== Solute carrier family 35 member E1 (Slc35e1) in Rattus norvegicus [P0C6B1] ==

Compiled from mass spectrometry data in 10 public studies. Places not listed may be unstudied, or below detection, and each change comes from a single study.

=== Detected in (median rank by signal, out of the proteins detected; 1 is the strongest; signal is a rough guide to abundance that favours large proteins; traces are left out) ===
* cultured neuronal cells: rank 1000 of 6300 (1 study)
* INS-1E cells: rank 2900 of 10000 (1 study)
* submandibular gland: rank 2000 of 4700 (1 study)
* RCS cells: rank 1800 of 3400 (1 study)
* INS-1 cells: rank 3400 of 5000 (1 study)
* spinal cord: rank 3700 of 5700 (2 studies, 3200 to 4200)
* bone marrow mesenchymal stromal cells: rank 4200 of 7300 (1 study)
* neurointermediate lobe of pituitary: rank 5400 of 7800 (1 study)

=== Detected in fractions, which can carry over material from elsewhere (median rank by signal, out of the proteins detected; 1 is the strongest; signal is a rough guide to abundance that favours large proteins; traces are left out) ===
* INS-1E cells, membranes: rank 1400 of 9300 (1 study)

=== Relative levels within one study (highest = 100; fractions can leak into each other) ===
* fractions of INS-1E cells: membranes 100, whole 39, nucleus 24, cytoplasm 4

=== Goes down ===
* iE-DAP (24 h) vs untreated [rat alveolar macrophage NR8383 cells]: 1.6× (n=4)
* Torin1 vs untreated, Tex264 knockout [rat RCS chondrosarcoma cells]: 1.7× (n=4)

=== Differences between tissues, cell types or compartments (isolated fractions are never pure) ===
* cytoplasm vs total lysate [Rattus norvegicus INS-1E cells]: 15× lower (n=3)
* membrane fraction vs total lysate [Rattus norvegicus INS-1E cells]: 2.1× higher (n=3)
* nucleus vs total lysate [Rattus norvegicus INS-1E cells]: 1.7× lower (n=3)